== BAK1 LRR receptor kinase BAK1, Oryza sativa ==

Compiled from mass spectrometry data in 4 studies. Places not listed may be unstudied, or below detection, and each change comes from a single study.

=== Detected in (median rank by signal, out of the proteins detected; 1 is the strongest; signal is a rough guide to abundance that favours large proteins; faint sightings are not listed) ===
leaf: rank 2100 of 5400 (2 studies, 1600 to 2600)

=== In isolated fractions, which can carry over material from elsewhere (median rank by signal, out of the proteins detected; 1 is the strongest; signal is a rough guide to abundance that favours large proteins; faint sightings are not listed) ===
etiolated seedling, plasma membrane: rank 260 of 1500 (1 study)
leaf sheath, plasma membrane: rank 510 of 1900 (1 study)

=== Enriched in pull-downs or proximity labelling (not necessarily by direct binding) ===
pull-down from GPX1-overexpressing line vs wild type, in pull-downs from native extracts of 2-week-old rice seedlings: 14x (n=3)

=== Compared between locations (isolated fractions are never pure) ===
seed vs leaf, in Oryza sativa: 5.3x lower (n=3)